# ZMO0760 – Glyoxalase/bleomycin resistance protein/dioxygenase, Zymomonas mobilis

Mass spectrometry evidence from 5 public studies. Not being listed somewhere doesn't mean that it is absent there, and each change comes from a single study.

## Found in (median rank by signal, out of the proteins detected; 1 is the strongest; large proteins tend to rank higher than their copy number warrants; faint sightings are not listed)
- cultured cells — no. 520 of 1500 (5 studies, 450 to 610)

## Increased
- cell pellets of Zymomonas mobilis ZM4 expressing Caulobacter crescentus glycosyl hydrolase GH3; cellobiose-adapted growth vs glucose growth: 1.9× (n=3)
- Zymomonas mobilis ZM4 cultures grown anaerobically; 0.8 M ethanol vs untreated minimal medium: 1.5× (n=3)
- Zymomonas mobilis ZM4 cultures grown anaerobically; 0.15 M isobutanol vs untreated minimal medium: 1.7× (n=4)